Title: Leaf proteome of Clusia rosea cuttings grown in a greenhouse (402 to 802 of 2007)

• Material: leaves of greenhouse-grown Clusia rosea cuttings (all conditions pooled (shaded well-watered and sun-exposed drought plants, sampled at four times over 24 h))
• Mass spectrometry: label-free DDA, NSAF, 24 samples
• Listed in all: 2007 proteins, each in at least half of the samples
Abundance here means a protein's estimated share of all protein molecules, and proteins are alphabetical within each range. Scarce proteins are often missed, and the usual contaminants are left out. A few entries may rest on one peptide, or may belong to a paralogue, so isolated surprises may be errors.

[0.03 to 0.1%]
Id	Name
Cro0.g100595.t1	ACT domain-containing protein ACR12
Cro0.g10114.t1	Aspartate aminotransferase, chloroplastic
Cro0.g101822.t1	Hexokinase-1
Cro0.g101969.t1	Proteasome subunit alpha type-7
Cro0.g102034.t1	Hsp70-Hsp90 organizing protein 3
Cro0.g102595.t1	Succinate-semialdehyde dehydrogenase, mitochondrial
Cro0.g102802.t1	60S ribosomal protein L23a
Cro0.g103218.t1	Probable glutathione peroxidase 4
Cro0.g104002.t1	40S ribosomal protein S16
Cro0.g104596.t1	hypothetical protein
Cro0.g104721.t1	Transketolase, chloroplastic
Cro0.g104895.t1	Glutamate--glyoxylate aminotransferase 2
Cro0.g1049.t1	Uncharacterized protein At3g61260
Cro0.g105228.t1	Proline iminopeptidase
Cro0.g105868.t1	40S ribosomal protein S7
Cro0.g10595.t1	Cysteine synthase
Cro0.g106152.t1	
Cro0.g106532.t1	30S ribosomal protein S13, chloroplastic
Cro0.g106577.t1	2-alkenal reductase (NADP(+)-dependent)
Cro0.g10679.t1	hypothetical protein
Cro0.g107023.t1	Glutathione S-transferase DHAR2
Cro0.g107133.t1	Enoyl-[acyl-carrier-protein] reductase
Cro0.g107202.t1	3-oxo-Delta(4,5)-steroid 5-beta-reductase
Cro0.g107574.t1	Probable beta-D-xylosidase 5
Cro0.g107711.t1	Chlorophyll a-b binding protein CP24 10A, chloroplastic
Cro0.g108631.t1	2-C-methyl-D-erythritol 4-phosphate cytidylyltransferase, chloroplastic
Cro0.g108635.t1	Chlorophyll a-b binding protein CP24 10A, chloroplastic
Cro0.g108888.t1	Aspartyl protease family protein At5g10770
Cro0.g108996.t1	Esterase
Cro0.g109347.t1	Lactoylglutathione lyase
Cro0.g109995.t1	40S ribosomal protein S19-3
Cro0.g110050.t1	40S ribosomal protein S4-3
Cro0.g110053.t1	Ferritin-3, chloroplastic
Cro0.g110423.t1	Isocitrate dehydrogenase
Cro0.g111150.t1	Ubiquitin-conjugating enzyme E2 variant 1C
Cro0.g111215.t1	Mitochondrial-processing peptidase subunit alpha
Cro0.g111515.t1	26S proteasome regulatory subunit 10B homolog A
Cro0.g111912.t1	Glutathione S-transferase
Cro0.g111924.t1	hypothetical protein
Cro0.g112125.t1	26S proteasome regulatory subunit 6A homolog A
Cro0.g112148.t1	Probable UDP-arabinopyranose mutase 1
Cro0.g112465.t1	Mitochondrial outer membrane protein porin 2
Cro0.g112762.t1	Chloroplastic lipocalin
Cro0.g113015.t1	Protein HHL1, chloroplastic
Cro0.g113021.t1	Phosphoglycolate phosphatase 1A, chloroplastic
Cro0.g113034.t1	Isopentenyl-diphosphate Delta-isomerase II
Cro0.g113045.t1	Membrane steroid-binding protein 2
Cro0.g113080.t1	Proline--tRNA ligase, chloroplastic/mitochondrial
Cro0.g113138.t1	Uncharacterized protein At2g34460, chloroplastic
Cro0.g113468.t1	Chaperone protein ClpB1
Cro0.g113603.t1	60S ribosomal protein L7-4
Cro0.g113843.t1	Carbonic anhydrase, chloroplastic
Cro0.g114108.t1	Protein THYLAKOID FORMATION1, chloroplastic
Cro0.g114429.t1	HMG-Y-related protein A
Cro0.g114811.t1	S-formylglutathione hydrolase
Cro0.g11486.t1	NADH dehydrogenase [ubiquinone] 1 alpha subcomplex subunit 9, mitochondrial
Cro0.g114871.t1	Proteasome subunit beta type-6
Cro0.g115108.t2	Glyoxylate/succinic semialdehyde reductase 2, chloroplastic
Cro0.g115140.t1	GrpE protein homolog 2, mitochondrial
Cro0.g115344.t1	Heme-binding-like protein At3g10130, chloroplastic
Cro0.g11551.t1	Malate dehydrogenase
Cro0.g115523.t1	Basic transcription factor 3
Cro0.g115567.t1	Heat shock protein 83
Cro0.g116146.t1	Elongation factor Tu, mitochondrial
Cro0.g116315.t1	Photosystem I P700 chlorophyll a apoprotein A2
Cro0.g116360.t1	Cytochrome c oxidase subunit 6b-1
Cro0.g116365.t1	Proteasome subunit alpha type-5
Cro0.g116439.t1	Uncharacterized protein At5g01610
Cro0.g117675.t1	Proteasome subunit alpha type-7
Cro0.g117813.t1	S-formylglutathione hydrolase
Cro0.g118290.t1	14-3-3-like protein D
Cro0.g118387.t1	Serine carboxypeptidase-like 50
Cro0.g118595.t1	Tubulin beta-1 chain
Cro0.g118806.t1	40S ribosomal protein S3-3
Cro0.g118911.t1	Polygalacturonase inhibitor
Cro0.g119395.t1	Allene oxide cyclase, chloroplastic
Cro0.g119496.t1	Alcohol dehydrogenase 3
Cro0.g120362.t1	Protein MET1, chloroplastic
Cro0.g120800.t1	hypothetical protein
Cro0.g120965.t1	Dihydrolipoyllysine-residue acetyltransferase component 2 of pyruvate dehydrogenase complex, mitochondrial
Cro0.g121419.t1	ATP-dependent Clp protease proteolytic subunit-related protein 4, chloroplastic
Cro0.g121654.t1	Pyruvate dehydrogenase E1 component subunit beta-1, mitochondrial
Cro0.g12172.t1	60S acidic ribosomal protein P2-4
Cro0.g121756.t1	hypothetical protein
Cro0.g121805.t1	Beta carbonic anhydrase 4
Cro0.g121926.t1	Aspartyl protease family protein At5g10770
Cro0.g122059.t1	ATP synthase subunit beta, chloroplastic
Cro0.g122682.t1	Glutathione S-transferase zeta class
Cro0.g122810.t1	Malate dehydrogenase, chloroplastic
Cro0.g12308.t1	Photosystem II 10 kDa polypeptide, chloroplastic
Cro0.g123291.t1	26S proteasome non-ATPase regulatory subunit 7 homolog A
Cro0.g123669.t1	Ferritin-3, chloroplastic
Cro0.g123671.t1	40S ribosomal protein S4
Cro0.g123767.t1	Benzaldehyde dehydrogenase, mitochondrial
Cro0.g124185.t1	Probable fructokinase-7
Cro0.g124862.t1	Proteasome subunit alpha type-7
Cro0.g126144.t1	Monodehydroascorbate reductase
Cro0.g126566.t1	Reticulon-like protein B8
Cro0.g126648.t1	Fructose-1,6-bisphosphatase 1, chloroplastic
Cro0.g126678.t1	NADH dehydrogenase [ubiquinone] 1 alpha subcomplex subunit 13-B
Cro0.g126975.t1	ATP synthase subunit O, mitochondrial
Cro0.g127025.t1	Germin-like protein subfamily 2 member 4
Cro0.g12778.t1	40S ribosomal protein S25
Cro0.g12911.t1	Thioredoxin-like protein AAED1, chloroplastic
Cro0.g13049.t1	Luminal-binding protein 5
Cro0.g13242.t1	40S ribosomal protein S13-2
Cro0.g13434.t1	60S ribosomal protein L14-2
Cro0.g13921.t1	Proteasome subunit alpha type-5
Cro0.g13991.t1	Allene oxide cyclase, chloroplastic
Cro0.g14666.t1	Monodehydroascorbate reductase, chloroplastic/mitochondrial
Cro0.g14782.t1	Probable plastid-lipid-associated protein 3, chloroplastic
Cro0.g15386.t1	40S ribosomal protein S2-4
Cro0.g15605.t1	Dirigent protein 19
Cro0.g15893.t1	Universal stress protein A-like protein
Cro0.g16146.t1	Aconitate hydratase, cytoplasmic
Cro0.g16627.t1	Thioredoxin M-type, chloroplastic
Cro0.g16677.t1	Dihydrolipoyllysine-residue succinyltransferase component of 2-oxoglutarate dehydrogenase complex 2, mitochondrial
Cro0.g16814.t1	Fatty acid hydroperoxide lyase, chloroplastic
Cro0.g16895.t1	Mitochondrial outer membrane protein porin 2
Cro0.g17181.t1	Plastocyanin, chloroplastic
Cro0.g17232.t1	PGR5-like protein 1A, chloroplastic
Cro0.g17268.t1	Chlorophyll a-b binding protein 13, chloroplastic
Cro0.g17275.t1	Major allergen Mal d 1
Cro0.g17525.t1	Temperature-induced lipocalin-1
Cro0.g17619.t1	Ras-related protein RABA2a
Cro0.g17642.t1	Thioredoxin M4, chloroplastic
Cro0.g17847.t1	Malate dehydrogenase, chloroplastic
Cro0.g18227.t1	Glutamine synthetase leaf isozyme, chloroplastic
Cro0.g18378.t1	Uncharacterized protein At1g32220, chloroplastic
Cro0.g18719.t1	Probable voltage-gated potassium channel subunit beta
Cro0.g1969.t1	Malate dehydrogenase, glyoxysomal
Cro0.g20077.t1	PsbP domain-containing protein 3, chloroplastic
Cro0.g20102.t1	Catalase isozyme 1
Cro0.g20254.t1	Superoxide dismutase
Cro0.g2033.t1	GrpE protein homolog 2, mitochondrial
Cro0.g20387.t1	Peptidyl-prolyl cis-trans isomerase FKBP20-2, chloroplastic
Cro0.g20457.t1	60S ribosomal protein L28-2
Cro0.g2072.t1	Probable plastid-lipid-associated protein 3, chloroplastic
Cro0.g20768.t1	Hsp70-Hsp90 organizing protein 3
Cro0.g20838.t1	Pyruvate dehydrogenase E1 component subunit alpha, mitochondrial
Cro0.g21432.t1	Uncharacterized protein Os08g0359500
Cro0.g22153.t1	Chaperonin CPN60-2, mitochondrial
Cro0.g22467.t1	NADH-cytochrome b5 reductase-like protein
Cro0.g22563.t1	Glutathione S-transferase
Cro0.g22575.t1	hypothetical protein
Cro0.g22600.t1	Endoplasmin homolog
Cro0.g22836.t1	Probable histone H2A.5
Cro0.g22893.t1	Superoxide dismutase
Cro0.g22965.t1	Hexokinase-1
Cro0.g23055.t1	hypothetical protein
Cro0.g23325.t1	Probable NAD(P)H dehydrogenase (quinone) FQR1-like 1
Cro0.g23541.t1	Beta-D-xylosidase 1
Cro0.g23804.t1	Glutamine synthetase nodule isozyme
Cro0.g24044.t1	Aquaporin PIP2-7
Cro0.g24247.t1	Copper transport protein CCH
Cro0.g24503.t1	Isocitrate dehydrogenase
Cro0.g24659.t1	hypothetical protein
Cro0.g24674.t1	Prohibitin-2, mitochondrial
Cro0.g24845.t1	Probable glutathione S-transferase DHAR2, chloroplastic
Cro0.g24961.t1	hypothetical protein
Cro0.g25003.t1	60S ribosomal protein L5
Cro0.g25657.t1	Tubulin beta-1 chain
Cro0.g25667.t2	Endoplasmin homolog
Cro0.g26035.t1	Major allergen Mal d 1
Cro0.g26046.t1	Sucrose synthase 2
Cro0.g26318.t1	hypothetical protein
Cro0.g26784.t1	(+)-neomenthol dehydrogenase
Cro0.g27247.t1	ATP-dependent 6-phosphofructokinase 3
Cro0.g27516.t1	Aconitate hydratase, cytoplasmic
Cro0.g27979.t1	Probable NAD(P)H dehydrogenase (quinone) FQR1-like 2
Cro0.g28025.t1	Aquaporin PIP2-7
Cro0.g28335.t1	Uncharacterized protein At2g37660, chloroplastic
Cro0.g29221.t1	40S ribosomal protein S19-1
Cro0.g29645.t1	NADP-dependent malic enzyme
Cro0.g30272.t1	Sucrose synthase 2
Cro0.g30422.t1	Transketolase-1, chloroplastic
Cro0.g3057.t1	Probable UDP-arabinopyranose mutase 1
Cro0.g30630.t1	Glutamate dehydrogenase 1
Cro0.g30936.t1	Fructose-bisphosphate aldolase 2, chloroplastic
Cro0.g31138.t1	Malate dehydrogenase, glyoxysomal
Cro0.g31504.t1	60S ribosomal protein L17-2
Cro0.g31817.t1	hypothetical protein
Cro0.g32009.t1	Heat shock protein 90-5, chloroplastic
Cro0.g32041.t1	2-alkenal reductase (NADP(+)-dependent)
Cro0.g32129.t1	Malate dehydrogenase
Cro0.g32264.t1	Thylakoid lumenal 19 kDa protein, chloroplastic
Cro0.g33545.t1	Glutaredoxin-C5, chloroplastic
Cro0.g33547.t1	Photosystem I reaction center subunit IV A, chloroplastic
Cro0.g33779.t1	Beta-fructofuranosidase, soluble isoenzyme I
Cro0.g34171.t1	17.5 kDa class I heat shock protein
Cro0.g35265.t1	Calcium sensing receptor, chloroplastic
Cro0.g36347.t1	Cytochrome b6-f complex iron-sulfur subunit, chloroplastic
Cro0.g36755.t1	Glutamine synthetase nodule isozyme
Cro0.g37083.t1	40S ribosomal protein S3a
Cro0.g37260.t1	FAM10 family protein At4g22670
Cro0.g38124.t1	30S ribosomal protein S1, chloroplastic
Cro0.g38196.t1	Translationally-controlled tumor protein homolog
Cro0.g38561.t1	Basic secretory protease
Cro0.g38585.t1	Glutamate dehydrogenase 1
Cro0.g38612.t1	hypothetical protein
Cro0.g38643.t1	Mitochondrial phosphate carrier protein 3, mitochondrial
Cro0.g38867.t1	Leucine aminopeptidase 2, chloroplastic
Cro0.g40019.t1	Bifunctional nitrilase/nitrile hydratase NIT4A
Cro0.g402.t1	Rhodanese-like domain-containing protein 4, chloroplastic
Cro0.g40264.t1	Acid phosphatase 1
Cro0.g40274.t1	Peptidyl-prolyl cis-trans isomerase FKBP12
Cro0.g40353.t1	Gamma aminobutyrate transaminase 3, chloroplastic
Cro0.g4055.t1	hypothetical protein
Cro0.g40771.t1	Cysteine synthase
Cro0.g40906.t1	40S ribosomal protein S15a-1
Cro0.g41184.t1	Thylakoid lumenal protein TL20.3, chloroplastic
Cro0.g41207.t1	Chlorophyll a-b binding protein 151, chloroplastic
Cro0.g41387.t1	Plastocyanin A, chloroplastic
Cro0.g41579.t1	hypothetical protein
Cro0.g41671.t1	Ras-related protein Rab7
Cro0.g42163.t1	Probable plastid-lipid-associated protein 4, chloroplastic
Cro0.g42688.t1	Oxygen-evolving enhancer protein 2, chloroplastic
Cro0.g43030.t1	40S ribosomal protein S3a
Cro0.g43285.t1	50S ribosomal protein L5, chloroplastic
Cro0.g43294.t1	Probable histone H2A variant 3
Cro0.g43556.t1	Luminal-binding protein 5
Cro0.g43878.t1	ATP synthase subunit d, mitochondrial
Cro0.g44243.t1	Germin-like protein subfamily T member 2
Cro0.g44623.t1	Hexokinase-1
Cro0.g45137.t1	hypothetical protein
Cro0.g45294.t1	hypothetical protein
Cro0.g45579.t1	Probable serine protease EDA2
Cro0.g45580.t1	Temperature-induced lipocalin-1
Cro0.g45588.t1	NADP-dependent glyceraldehyde-3-phosphate dehydrogenase
Cro0.g45599.t1	Eukaryotic translation initiation factor 5A
Cro0.g45605.t1	Leucine aminopeptidase 2, chloroplastic
Cro0.g45719.t1	Glutamate--glyoxylate aminotransferase 2
Cro0.g45917.t1	60S ribosomal protein L30
Cro0.g4643.t1	Glucose-1-phosphate adenylyltransferase small subunit, chloroplastic
Cro0.g46764.t1	Citrate synthase 4, mitochondrial
Cro0.g46896.t1	40S ribosomal protein SA
Cro0.g46984.t1	Chaperone protein ClpC, chloroplastic
Cro0.g47403.t1	U2 small nuclear ribonucleoprotein A'
Cro0.g47703.t1	Rhodanese-like domain-containing protein 4, chloroplastic
Cro0.g47993.t1	Ribulose bisphosphate carboxylase/oxygenase activase 2, chloroplastic
Cro0.g4872.t1	hypothetical protein
Cro0.g48823.t1	Ankyrin repeat domain-containing protein 2B
Cro0.g49196.t1	Probable lactoylglutathione lyase, chloroplastic
Cro0.g49918.t1	Ras-related protein Rab7
Cro0.g50452.t1	Probable histone H2A.1
Cro0.g50459.t1	ADP-ribosylation factor 2
Cro0.g50919.t1	Ras-related protein RABB1c
Cro0.g50966.t1	hypothetical protein
Cro0.g51101.t1	40S ribosomal protein SA
Cro0.g51312.t1	Nascent polypeptide-associated complex subunit alpha-like protein 2
Cro0.g51973.t1	Malate dehydrogenase, chloroplastic
Cro0.g51980.t1	Chlorophyll a-b binding protein 4, chloroplastic
Cro0.g52097.t1	Ferritin-3, chloroplastic
Cro0.g52566.t1	Elongation factor 1-gamma 2
Cro0.g52804.t1	Non-functional NADPH-dependent codeinone reductase 2
Cro0.g5308.t1	Triosephosphate isomerase, chloroplastic
Cro0.g53100.t1	Protein DJ-1 homolog B
Cro0.g53269.t1	Ribulose bisphosphate carboxylase/oxygenase activase, chloroplastic
Cro0.g53364.t1	hypothetical protein
Cro0.g53366.t1	hypothetical protein
Cro0.g53835.t1	Aquaporin PIP2-7
Cro0.g53917.t1	NADH dehydrogenase [ubiquinone] 1 alpha subcomplex subunit 9, mitochondrial
Cro0.g53934.t1	Succinate dehydrogenase subunit 5, mitochondrial
Cro0.g54067.t1	2-alkenal reductase (NADP(+)-dependent)
Cro0.g54172.t1	ATP synthase subunit b', chloroplastic
Cro0.g54362.t1	40S ribosomal protein S25
Cro0.g54449.t1	Glutamate decarboxylase 1
Cro0.g54519.t1	hypothetical protein
Cro0.g54578.t1	Glutamine synthetase leaf isozyme, chloroplastic
Cro0.g54973.t1	Rhodanese-like domain-containing protein 4, chloroplastic
Cro0.g55618.t1	60S ribosomal protein L7-2
Cro0.g55709.t1	Probable ribose-5-phosphate isomerase 3, chloroplastic
Cro0.g55780.t1	Mitochondrial dicarboxylate/tricarboxylate transporter DTC
Cro0.g55938.t1	Protease Do-like 1, chloroplastic
Cro0.g56622.t1	Major allergen Mal d 1
Cro0.g5663.t1	Aconitate hydratase 3, mitochondrial
Cro0.g57058.t1	Carotenoid 9,10(9',10')-cleavage dioxygenase 1
Cro0.g57161.t1	Carbonic anhydrase, chloroplastic
Cro0.g57257.t1	Heat shock protein 90-5, chloroplastic
Cro0.g57313.t1	Elongation factor 1-delta
Cro0.g58143.t1	Tubulin beta-1 chain
Cro0.g58509.t1	Basic transcription factor 3
Cro0.g5873.t1	Ras-related protein RABA1f
Cro0.g58781.t1	FAM10 family protein At4g22670
Cro0.g59289.t1	hypothetical protein
Cro0.g59393.t1	Probable aquaporin PIP1-2
Cro0.g59944.t1	Fatty acid hydroperoxide lyase, chloroplastic
Cro0.g60101.t1	Protein LPA3
Cro0.g60180.t1	Auxin-binding protein ABP19a
Cro0.g60550.t1	Photosystem II repair protein PSB27-H1, chloroplastic
Cro0.g61346.t1	Adenylate kinase 4
Cro0.g61351.t1	Nucleoside diphosphate kinase 2, chloroplastic
Cro0.g61688.t1	Ubiquinol oxidase, mitochondrial
Cro0.g61715.t1	Protein HIGH CHLOROPHYLL FLUORESCENCE PHENOTYPE 173, chloroplastic
Cro0.g62409.t1	Dolichyl-diphosphooligosaccharide--protein glycosyltransferase 48 kDa subunit
Cro0.g63000.t1	31 kDa ribonucleoprotein, chloroplastic
Cro0.g63235.t1	ADP,ATP carrier protein 1, mitochondrial
Cro0.g63462.t1	Heat shock protein 90-6, mitochondrial
Cro0.g63476.t1	Fructose-1,6-bisphosphatase, cytosolic
Cro0.g64019.t1	40S ribosomal protein S23
Cro0.g64356.t1	Thylakoid lumenal 15 kDa protein 1, chloroplastic
Cro0.g65255.t1	Elongation factor 1-gamma 2
Cro0.g65544.t1	Heat shock protein 90-5, chloroplastic
Cro0.g65681.t1	Protein HIGH CHLOROPHYLL FLUORESCENCE PHENOTYPE 173, chloroplastic
Cro0.g66031.t1	Protein disulfide-isomerase like 2-2
Cro0.g66194.t1	GTP-binding nuclear protein Ran-1
Cro0.g66541.t1	Thiamine thiazole synthase 2, chloroplastic
Cro0.g66880.t1	GTP-binding protein YPTM2
Cro0.g66964.t1	Proteasome subunit beta type-6
Cro0.g6738.t1	Monodehydroascorbate reductase
Cro0.g67478.t1	Peptidyl-prolyl cis-trans isomerase CYP20-3, chloroplastic
Cro0.g67613.t1	Glutamate decarboxylase 1
Cro0.g67781.t1	40S ribosomal protein S2-4
Cro0.g67915.t1	NADP-dependent malic enzyme
Cro0.g68502.t1	Histone H3.2
Cro0.g68686.t1	Sorbitol dehydrogenase
Cro0.g68752.t1	Protease Do-like 1, chloroplastic
Cro0.g6915.t1	hypothetical protein
Cro0.g69471.t1	2-methyl-6-phytyl-1,4-hydroquinone methyltransferase, chloroplastic
Cro0.g70277.t1	Probable UDP-arabinopyranose mutase 2
Cro0.g70515.t1	Germin-like protein subfamily T member 2
Cro0.g70623.t1	18.2 kDa class I heat shock protein
Cro0.g71067.t1	Glutamate-1-semialdehyde 2,1-aminomutase 2, chloroplastic
Cro0.g7161.t1	hypothetical protein
Cro0.g7177.t1	NADP-dependent D-sorbitol-6-phosphate dehydrogenase
Cro0.g71920.t1	Probable aldo-keto reductase 2
Cro0.g71926.t1	Probable aldo-keto reductase 2
Cro0.g72049.t1	hypothetical protein
Cro0.g73676.t1	Basic endochitinase
Cro0.g74344.t1	Tubulin alpha-3 chain
Cro0.g74345.t1	Mitochondrial dicarboxylate/tricarboxylate transporter DTC
Cro0.g74350.t1	Chlorophyll a-b binding protein 7, chloroplastic
Cro0.g74795.t1	Chlorophyll a-b binding protein CP29.2, chloroplastic
Cro0.g74835.t1	ACT domain-containing protein DS12, chloroplastic
Cro0.g7489.t1	Luminal-binding protein 5
Cro0.g74918.t1	60S ribosomal protein L8
Cro0.g75346.t1	Single-stranded DNA-binding protein WHY1, chloroplastic
Cro0.g75535.t1	hypothetical protein
Cro0.g75895.t1	60S ribosomal protein L12-3
Cro0.g75964.t1	Soluble inorganic pyrophosphatase 4
Cro0.g75989.t1	hypothetical protein
Cro0.g76052.t1	40S ribosomal protein S2-2
Cro0.g76270.t2	Small heat shock protein, chloroplastic
Cro0.g77036.t1	Aconitate hydratase, cytoplasmic
Cro0.g7730.t1	26S proteasome regulatory subunit 6A homolog A
Cro0.g7845.t1	Probable ribose-5-phosphate isomerase 3, chloroplastic
Cro0.g79977.t1	Nascent polypeptide-associated complex subunit alpha-like protein
Cro0.g80803.t1	Guanine nucleotide-binding protein subunit beta-like protein
Cro0.g80857.t1	Proteasome subunit alpha type-3
Cro0.g81303.t1	Glyoxylate/succinic semialdehyde reductase 1
Cro0.g81521.t1	Oxygen-evolving enhancer protein 3-2, chloroplastic
Cro0.g81745.t1	Alpha-1,4 glucan phosphorylase L isozyme, chloroplastic/amyloplastic
Cro0.g82216.t1	Succinate--CoA ligase
Cro0.g82235.t1	Tubulin beta-2 chain
Cro0.g82248.t1	Universal stress protein A-like protein
Cro0.g82444.t1	Cinnamyl alcohol dehydrogenase 1
Cro0.g82646.t1	Tubulin beta-2 chain
Cro0.g829.t1	Peptidyl-prolyl cis-trans isomerase CYP26-2, chloroplastic
Cro0.g83108.t1	Omega-amidase, chloroplastic
Cro0.g83350.t1	Glucose-6-phosphate isomerase 1, chloroplastic
Cro0.g83723.t1	60S ribosomal protein L11
Cro0.g84112.t1	Temperature-induced lipocalin-1
Cro0.g84706.t1	Isopentenyl-diphosphate Delta-isomerase I
Cro0.g84779.t1	Prohibitin-2, mitochondrial
Cro0.g84811.t1	Probable aquaporin PIP1-2
Cro0.g85541.t1	Glyoxylate/succinic semialdehyde reductase 1
Cro0.g8597.t1	Probable N-acetyl-gamma-glutamyl-phosphate reductase, chloroplastic
Cro0.g86212.t1	Ras-related protein RABA1b
Cro0.g8644.t1	Glycine-rich RNA-binding protein GRP1A
Cro0.g8654.t1	Phenylcoumaran benzylic ether reductase Pyrc5
Cro0.g8655.t1	Phenylcoumaran benzylic ether reductase Pyrc5
Cro0.g86790.t1	40S ribosomal protein S5
Cro0.g87586.t1	Calcium sensing receptor, chloroplastic
Cro0.g87878.t2	Malate dehydrogenase
Cro0.g88091.t1	Tubulin beta-5 chain
Cro0.g88800.t1	Beta-D-xylosidase 1
Cro0.g89371.t1	60S ribosomal protein L6
Cro0.g89391.t1	Basic secretory protease
Cro0.g89392.t1	Basic secretory protease
Cro0.g89411.t1	hypothetical protein
Cro0.g89428.t1	Endoplasmin homolog
Cro0.g89593.t1	Probable glutathione peroxidase 2
Cro0.g9007.t1	Probable aldo-keto reductase 2
Cro0.g90161.t3	Patellin-5
Cro0.g91687.t1	Glutathione S-transferase DHAR2
Cro0.g91833.t1	Phenylcoumaran benzylic ether reductase Pyrc5
Cro0.g91838.t1	Phenylcoumaran benzylic ether reductase Pyrc5
Cro0.g92447.t1	
Cro0.g92703.t1	Stress-response A/B barrel domain-containing protein UP3
Cro0.g94369.t1	ABC transporter C family member 3
Cro0.g94452.t1	GTP-binding nuclear protein Ran1
Cro0.g95400.t1	Abscisic acid receptor PYR1
Cro0.g95611.t1	Mitochondrial phosphate carrier protein 3, mitochondrial
Cro0.g9601.t1	Alpha-1,4 glucan phosphorylase L isozyme, chloroplastic/amyloplastic
Cro0.g96269.t1	Proteasome subunit beta type-4
Cro0.g96707.t1	Thioredoxin F-type, chloroplastic
Cro0.g98016.t1	40S ribosomal protein S10-2
Cro0.g98305.t1	Hsp70-Hsp90 organizing protein 1
Cro0.g98614.t1	Non-functional NADPH-dependent codeinone reductase 2
Cro0.g98637.t1	Pyruvate kinase 1, cytosolic
Cro0.g99087.t1	31 kDa ribonucleoprotein, chloroplastic